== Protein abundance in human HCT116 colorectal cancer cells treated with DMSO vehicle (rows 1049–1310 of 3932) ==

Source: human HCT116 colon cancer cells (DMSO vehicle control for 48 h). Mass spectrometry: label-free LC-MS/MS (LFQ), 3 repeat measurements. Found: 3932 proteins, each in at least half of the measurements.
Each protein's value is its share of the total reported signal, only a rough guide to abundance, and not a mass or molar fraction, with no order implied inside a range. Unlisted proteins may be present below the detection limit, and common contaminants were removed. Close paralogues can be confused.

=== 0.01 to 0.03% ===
ATP-binding cassette sub-family F member 2 (ABCF2); Medium-chain specific acyl-CoA dehydrogenase, mitochondrial (ACADM); Actin-related protein 2 (ACTR2); Adenylosuccinate synthetase isozyme 2 (ADSS2); Mitochondrial inner membrane m-AAA protease component AFG3L2 (AFG3L2); Adenylate kinase isoenzyme 1 (AK1); Aldo-keto reductase family 1 member B1 (AKR1B1); Aflatoxin B1 aldehyde reductase member 2 (AKR7A2); Aldehyde dehydrogenase, mitochondrial (ALDH2); Aldehyde dehydrogenase family 3 member A2 (ALDH3A2); AP-1 complex subunit beta-1 (AP1B1); AP-2 complex subunit mu (AP2M1); AP-3 complex subunit beta-1 (AP3B1); Argininosuccinate synthase (ASS1); Arginyl-tRNA--protein transferase 1 (ATE1); ATP synthase peripheral stalk subunit F6, mitochondrial (ATP5PF); V-type proton ATPase subunit B, brain isoform (ATP6V1B2); Ataxin-10 (ATXN10); BAG family molecular chaperone regulator 3 (BAG3); Ribosome biogenesis protein BMS1 homolog (BMS1); Transcription factor BTF3 homolog 4 (BTF3L4); Chromobox protein homolog 1 (CBX1); Chromobox protein homolog 5 (CBX5); Coiled-coil domain-containing protein 124 (CCDC124).
CD9 antigen (CD9); Cyclin-dependent kinase 7 (CDK7); MICOS complex subunit MIC19 (CHCHD3); UMP-CMP kinase (CMPK1); COP9 signalosome complex subunit 2 (COPS2); COP9 signalosome complex subunit 4 (COPS4); Cytochrome c oxidase subunit 6C (COX6C); Cytochrome c oxidase subunit 7A2, mitochondrial (COX7A2); Copine-1 (CPNE1); Quinone oxidoreductase (CRYZ); Cathepsin D (CTSD); Cullin-1 (CUL1); Cullin-3 (CUL3); Cullin-4B (CUL4B); DAZ-associated protein 1 (DAZAP1); Probable ATP-dependent RNA helicase DDX47 (DDX47); ATP-dependent RNA helicase DHX30 (DHX30); DnaJ homolog subfamily C member 9 (DNAJC9); Developmentally-regulated GTP-binding protein 1 (DRG1); Thymidylate kinase (DTYMK); Dynein light chain 1, cytoplasmic (DYNLL1); Probable rRNA-processing protein EBP2 (EBNA1BP2); Delta(3,5)-Delta(2,4)-dienoyl-CoA isomerase, mitochondrial (ECH1); Enhancer of mRNA-decapping protein 4 (EDC4).
EF-hand domain-containing protein D2 (EFHD2); EH domain-containing protein 1 (EHD1); EH domain-containing protein 4 (EHD4); Eukaryotic translation initiation factor 1 (EIF1); Eukaryotic translation initiation factor 2A (EIF2A); Emerin (EMD); Epiplakin (EPPK1); Epidermal growth factor receptor kinase substrate 8-like protein 2 (EPS8L2); Constitutive coactivator of PPAR-gamma-like protein 1 (FAM120A); F-box only protein 2 (FBXO2); Peptidyl-prolyl cis-trans isomerase FKBP5 (FKBP5); UDP-glucose 4-epimerase (GALE); Guanine nucleotide-binding protein G(I)/G(S)/G(T) subunit beta-2 (GNB2); Glucosamine-6-phosphate deaminase 1 (GNPDA1); General transcription factor IIF subunit 2 (GTF2F2); Hydroxyacyl-coenzyme A dehydrogenase, mitochondrial (HADH); Beta-hexosaminidase subunit beta (HEXB); HLA class I histocompatibility antigen, C alpha chain (HLA-C); Very-long-chain 3-oxoacyl-CoA reductase (HSD17B12); Heat shock 70 kDa protein 4L (HSPA4L); Isoleucine--tRNA ligase, mitochondrial (IARS2); Ubiquitin-like protein ISG15 (ISG15); Kinesin light chain 1 (KLC1); Importin subunit alpha-4 (KPNA3).
Keratin, type II cytoskeletal 7 (KRT7); La-related protein 1 (LARP1); Galectin-3-binding protein (LGALS3BP); Protein ERGIC-53 (LMAN1); Luc7-like protein 3 (LUC7L3); Mesencephalic astrocyte-derived neurotrophic factor (MANF); MARCKS-related protein (MARCKSL1); Methionine adenosyltransferase 2 subunit beta (MAT2B); NAD-dependent malic enzyme, mitochondrial (ME2); Helicase MOV-10 (MOV10); DNA mismatch repair protein Msh2 (MSH2); Metastasis-associated protein MTA2 (MTA2); Mitochondrial carrier homolog 2 (MTCH2); Monofunctional C1-tetrahydrofolate synthase, mitochondrial (MTHFD1L); Myotrophin (MTPN); Myeloid-derived growth factor (MYDGF); N-acetylneuraminate-9-phosphate synthase (NANS); Condensin complex subunit 1 (NCAPD2); NADH dehydrogenase [ubiquinone] 1 alpha subcomplex subunit 8 (NDUFA8); NADH dehydrogenase [ubiquinone] 1 alpha subcomplex subunit 9, mitochondrial (NDUFA9); NADH dehydrogenase [ubiquinone] iron-sulfur protein 3, mitochondrial (NDUFS3); Na(+)/H(+) exchange regulatory cofactor NHE-RF1 (NHERF1); Protein Niban 2 (NIBAN2); MKI67 FHA domain-interacting nucleolar phosphoprotein (NIFK).
NPC intracellular cholesterol transporter 2 (NPC2); Nuclear protein localization protein 4 homolog (NPLOC4); Nucleoplasmin-3 (NPM3); Nucleobindin-1 (NUCB1); NudC domain-containing protein 1 (NUDCD1); Nuclear pore complex protein Nup205 (NUP205); Nuclear pore complex protein Nup50 (NUP50); Protein O-GlcNAcase (OGA); Oxysterol-binding protein-related protein 8 (OSBPL8); Prolyl 4-hydroxylase subunit alpha-1 (P4HA1); Polyadenylate-binding protein 2 (PABPN1); Palladin (PALLD); Lymphokine-activated killer T-cell-originated protein kinase (PBK); PDZ and LIM domain protein 1 (PDLIM1); Sister chromatid cohesion protein PDS5 homolog A (PDS5A); Phosphoribosylformylglycinamidine synthase (PFAS); Prefoldin subunit 2 (PFDN2); Phosphatidylinositol transfer protein beta isoform (PITPNB); Plakophilin-3 (PKP3); Mitochondrial-processing peptidase subunit alpha (PMPCA); Polymerase delta-interacting protein 3 (POLDIP3); NADPH--cytochrome P450 reductase (POR); Protein phosphatase 1 regulatory subunit 12A (PPP1R12A); Serine/threonine-protein phosphatase 2A 55 kDa regulatory subunit B alpha isoform (PPP2R2A).
cAMP-dependent protein kinase type I-alpha regulatory subunit (PRKAR1A); Proteasome subunit beta type-6 (PSMB6); 26S proteasome non-ATPase regulatory subunit 8 (PSMD8); Inactive tyrosine-protein kinase 7 (PTK7); Pyrroline-5-carboxylate reductase 2 (PYCR2); Rab11 family-interacting protein 1 (RAB11FIP1); RNA-binding protein 3 (RBM3); Reticulocalbin-2 (RCN2); Replication factor C subunit 2 (RFC2); Replication factor C subunit 4 (RFC4); Replication factor C subunit 5 (RFC5); RNA-binding protein RO60 (RO60); Rho-associated protein kinase 2 (ROCK2); Replication protein A 32 kDa subunit (RPA2); Protein S100-A10 (S100A10); Protein S100-A13 (S100A13); Small COPII coat GTPase SAR1A (SAR1A); Sterol carrier protein 2 (SCP2); Succinate dehydrogenase [ubiquinone] iron-sulfur subunit, mitochondrial (SDHB); SEC23-interacting protein (SEC23IP); Protein transport protein Sec61 subunit alpha isoform 1 (SEC61A1/SEC61A2); Serpin B6 (SERPINB6); Serpin B9 (SERPINB9); Splicing factor 3A subunit 2 (SF3A2).
Splicing factor 3B subunit 4 (SF3B4); Splicing factor 3B subunit 5 (SF3B5); Monocarboxylate transporter 4 (SLC16A3); Tricarboxylate transport protein, mitochondrial (SLC25A1); Electrogenic aspartate/glutamate antiporter SLC25A13, mitochondrial (SLC25A13); Large neutral amino acids transporter small subunit 1 (SLC7A5); SWI/SNF-related matrix-associated actin-dependent regulator of chromatin subfamily A member 4 (SMARCA4); U2 small nuclear ribonucleoprotein B'' (SNRPB2); SNW domain-containing protein 1 (SNW1); Superoxide dismutase [Mn], mitochondrial (SOD2); Sepiapterin reductase (SPR); Signal recognition particle receptor subunit beta (SRPRB); Serine/arginine repetitive matrix protein 1 (SRRM1); Serine/arginine-rich splicing factor 10 (SRSF10); Double-stranded RNA-binding protein Staufen homolog 1 (STAU1); Succinate--CoA ligase [ADP/GDP-forming] subunit alpha, mitochondrial (SUCLG1); Succinate--CoA ligase [GDP-forming] subunit beta, mitochondrial (SUCLG2); Transcription elongation factor SPT5 (SUPT5H); Surfeit locus protein 4 (SURF4); Tubulin-folding cofactor B (TBCB); Nucleolysin TIAR (TIAL1); Tropomodulin-3 (TMOD3); Mitochondrial import receptor subunit TOM22 homolog (TOMM22); tRNA methyltransferase 10 homolog C (TRMT10C).
Multifunctional methyltransferase subunit TRM112-like protein (TRMT112); Transformation/transcription domain-associated protein (TRRAP); Elongation factor Ts, mitochondrial (TSFM); Titin (TTN); Twinfilin-1 (TWF1); NEDD8-conjugating enzyme Ubc12 (UBE2M); Nucleolar transcription factor 1 (UBTF); Ubiquitin carboxyl-terminal hydrolase isozyme L5 (UCHL5); UTP--glucose-1-phosphate uridylyltransferase (UGP2); Uridine 5'-monophosphate synthase (UMPS); Ubiquitin carboxyl-terminal hydrolase 10 (USP10); Ubiquitin carboxyl-terminal hydrolase 39 (USP39); U3 small nucleolar RNA-associated protein 18 homolog (UTP18); WD repeat-containing protein 36 (WDR36); Methylosome protein WDR77 (WDR77); Xaa-Pro aminopeptidase 1 (XPNPEP1); Zinc finger CCCH domain-containing protein 15 (ZC3H15); CAAX prenyl protease 1 homolog (ZMPSTE24).

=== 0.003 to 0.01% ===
ATP-binding cassette sub-family D member 3 (ABCD3); Acetyl-CoA carboxylase 1 (ACACA); Actin-like protein 6A (ACTL6A); Adenosine kinase (ADK); Aminoacyl tRNA synthase complex-interacting multifunctional protein 2 (AIMP2); Rho GTPase-activating protein 18 (ARHGAP18); ATP synthase F(0) complex subunit g, mitochondrial (ATP5MG); Large proline-rich protein BAG6 (BAG6); Bromodomain adjacent to zinc finger domain protein 1A (BAZ1A).
Bleomycin hydrolase (BLMH); BolA-like protein 2 (BOLA2); Calcium homeostasis endoplasmic reticulum protein (CHERP); Charged multivesicular body protein 5 (CHMP5); Anamorsin (CIAPIN1); Clathrin interactor 1 (CLINT1); CCR4-NOT transcription complex subunit 1 (CNOT1); Protein canopy homolog 2 (CNPY2); Procollagen galactosyltransferase 1 (COLGALT1).
Cathepsin B (CTSB); Probable ATP-dependent RNA helicase DDX23 (DDX23); Proteasome adapter and scaffold protein ECM29 (ECPAS); Eukaryotic translation initiation factor 1A, Y-chromosomal (EIF1AY); Ephrin type-A receptor 2 (EPHA2); Persulfide dioxygenase ETHE1, mitochondrial (ETHE1); FAS-associated factor 2 (FAF2); Farnesyl pyrophosphate synthase (FDPS); Protein flightless-1 homolog (FLII).
Glutamine amidotransferase-like class 1 domain-containing protein 3, mitochondrial (GATD3); Glutaredoxin-3 (GLRX3); Glutamine synthetase (GLUL); Haloacid dehalogenase-like hydrolase domain-containing 5 (HDHD5); High mobility group protein B3 (HMGB3); Integrator complex subunit 7 (INTS7); Importin-4 (IPO4); Integrin alpha-6 (ITGA6); Jupiter microtubule associated homolog 2 (JPT2).
Lysosome-associated membrane glycoprotein 1 (LAMP1); Microtubule-actin cross-linking factor 1, isoforms 1/2/3/4/5 (MACF1); Dual specificity mitogen-activated protein kinase kinase 2 (MAP2K2); Mini-chromosome maintenance complex-binding protein (MCMBP); Malectin (MLEC); MMS19 nucleotide excision repair protein homolog (MMS19); Nck-associated protein 1 (NCKAP1); NADH dehydrogenase [ubiquinone] 1 alpha subcomplex subunit 10, mitochondrial (NDUFA10); NADH dehydrogenase [ubiquinone] iron-sulfur protein 2, mitochondrial (NDUFS2).
Nucleolar complex protein 2 homolog (NOC2L); 5'-nucleotidase domain-containing protein 1 (NT5DC1); Nuclear pore complex protein Nup133 (NUP133); Pterin-4-alpha-carbinolamine dehydratase (PCBD1); Phosphoenolpyruvate carboxykinase [GTP], mitochondrial (PCK2); PHD finger protein 6 (PHF6); Serine/threonine-protein kinase N2 (PKN2); Plastin-1 (PLS1); Mitochondrial-processing peptidase subunit beta (PMPCB).
Polyribonucleotide nucleotidyltransferase 1, mitochondrial (PNPT1); Protein phosphatase methylesterase 1 (PPME1); Serine/threonine-protein phosphatase 6 regulatory subunit 3 (PPP6R3); U4/U6 small nuclear ribonucleoprotein Prp4 (PRPF4); Protein PRRC2C (PRRC2C); ATP-dependent DNA helicase Q1 (RECQL); Replication protein A 14 kDa subunit (RPA3); Ribosomal protein S6 kinase alpha-1 (RPS6KA1); Ribosome biogenesis regulatory protein homolog (RRS1).
U4/U6.U5 tri-snRNP-associated protein 1 (SART1); Monocarboxylate transporter 1 (SLC16A1); Mitochondrial dicarboxylate carrier (SLC25A10); Structural maintenance of chromosomes protein 2 (SMC2); Nesprin-1 (SYNE1); Ribosome quality control complex subunit TCF25 (TCF25); Mitochondrial import inner membrane translocase subunit TIM44 (TIMM44); Thymidine kinase, cytosolic (TK1); Mitochondrial import receptor subunit TOM34 (TOMM34).
Pre-rRNA-processing protein TSR1 homolog (TSR1); UBX domain-containing protein 1 (UBXN1); Cytochrome b-c1 complex subunit 7 (UQCRB); WD repeat-containing protein 43 (WDR43).